## Equus caballus ALDH16A1 – Aldehyde dehydrogenase family 16 member A1 [A0A5F5PGK1]

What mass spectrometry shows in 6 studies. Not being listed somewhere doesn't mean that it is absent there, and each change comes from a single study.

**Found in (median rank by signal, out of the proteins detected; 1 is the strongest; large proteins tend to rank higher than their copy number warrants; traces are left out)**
• endometrium	#680 of 2000 (1 study)
• right ventricle	#1800 of 4600 (1 study)
• right atrium	#1700 of 3900 (2 studies, 1600 to 1900)
• left ventricle	#1700 of 3600 (2 studies, 1700 to 1800)
• left atrium	#1700 of 3100 (3 studies, 1300 to 1900)
• myofibroblasts	#1700 of 3200 (1 study)
• deep digital flexor tendon	#2200 of 3900 (1 study)
• common digital extensor tendon	#2400 of 3800 (1 study)
• superficial digital flexor tendon	#2700 of 4600 (1 study)